**Tor1b Torsin in Rattus norvegicus**

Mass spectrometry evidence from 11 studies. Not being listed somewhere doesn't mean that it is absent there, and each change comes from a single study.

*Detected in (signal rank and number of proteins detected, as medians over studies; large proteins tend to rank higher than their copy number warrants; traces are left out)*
cultured neuronal cells; #1000 of 6300 (1 study)
INS-1E cells; #1500 of 6300 (2 studies, 1300 to 1700)
RCS cells; #1900 of 3400 (1 study)
glomerulus; #2700 of 6200 (1 study)
NR8383 cells; #3000 of 6000 (1 study)
astrocytes; #2500 of 3700 (1 study)
R28 cells; #2700 of 4200 (1 study)
bone marrow mesenchymal stromal cells; #4000 of 7300 (1 study)
kidney tubules; #3700 of 5900 (1 study)
INS-1 cells; #3500 of 5000 (1 study)

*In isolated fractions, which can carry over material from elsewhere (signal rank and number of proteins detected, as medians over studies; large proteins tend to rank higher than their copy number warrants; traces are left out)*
INS-1E cells, membranes; #890 of 9300 (1 study)
INS-1E cells, nucleus; #2000 of 9300 (1 study)

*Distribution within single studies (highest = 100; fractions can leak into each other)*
fractions of INS-1E cells: membranes 100, whole 45, nucleus 43, cytoplasm 3

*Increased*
7-day myotubes vs undifferentiated myoblasts [membrane-enriched fraction of rat L6 myoblast cell line differentiated into myotubes]: 1.6× (n=3)

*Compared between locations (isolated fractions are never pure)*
cytoplasm vs total lysate [Rattus norvegicus INS-1E cells]: 19× lower (n=3)
membrane fraction vs total lysate [Rattus norvegicus INS-1E cells]: 1.7× higher (n=3)